# Pseudomonas aeruginosa PA14_01640, Putative transcriptional regulator, LysR family

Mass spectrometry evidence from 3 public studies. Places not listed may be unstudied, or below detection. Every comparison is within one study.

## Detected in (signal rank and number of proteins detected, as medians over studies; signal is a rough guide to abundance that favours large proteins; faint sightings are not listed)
• cultured cells [no. 2100 of 3600 (2 studies, 1900 to 2400)]

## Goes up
• 3 h vs 1 h of growth, in Pseudomonas aeruginosa PA14 liquid cultures: 1.6-fold (n=4)
• 6 h vs 1 h of growth, in Pseudomonas aeruginosa PA14 liquid cultures: 2.3-fold (n=4)
• 10 h vs 1 h of growth, in Pseudomonas aeruginosa PA14 liquid cultures: 1.6-fold (n=4)